nuclease-sensitive element-binding protein 1 (XP_020952581.1), Sus scrofa

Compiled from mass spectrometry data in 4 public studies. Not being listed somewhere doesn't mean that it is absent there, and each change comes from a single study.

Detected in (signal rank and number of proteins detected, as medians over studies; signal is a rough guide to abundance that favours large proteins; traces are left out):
muscle satellite cells: #200 of 2700 (1 study)
skeletal muscle (thigh): #290 of 1700 (1 study)
skeletal muscle (upper arm): #280 of 1600 (1 study)
skeletal muscle: #470 of 1800 (2 studies, 330 to 620)
heart: #480 of 1300 (2 studies, 380 to 590)
maxillary alveolar bone: #290 of 430 (1 study)
triceps brachii muscle: #630 of 950 (1 study)

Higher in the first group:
DMD exon 52 deletion vs wild type, older than 6 months, in skeletal muscle of domestic pigs: 2.5× (n=2)